== Danio rerio Actin-related protein 2 (zgc:101810) ==

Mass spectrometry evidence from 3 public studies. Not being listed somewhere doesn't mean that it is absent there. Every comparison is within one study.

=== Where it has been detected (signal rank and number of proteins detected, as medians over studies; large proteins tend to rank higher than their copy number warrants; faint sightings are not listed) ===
- embryo: #1700 of 7700 (1 study)
- sperm: #1500 of 4700 (1 study)
- larval trunk: #2300 of 5700 (1 study)